Title: CHLRE_05g237700v5, Nucleolar protein 10 in Chlamydomonas reinhardtii

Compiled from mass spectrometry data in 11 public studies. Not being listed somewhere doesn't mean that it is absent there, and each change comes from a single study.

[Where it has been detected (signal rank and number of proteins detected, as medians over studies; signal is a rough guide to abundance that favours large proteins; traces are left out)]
  cultured cells — #1100 of 2600 (9 studies, middle half 760 to 1500)

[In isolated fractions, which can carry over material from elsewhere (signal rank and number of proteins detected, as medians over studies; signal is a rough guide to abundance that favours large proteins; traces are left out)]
  cultured cells, nucleus — #47 of 460 (1 study)
  cultured cells, thylakoids — #610 of 2200 (1 study)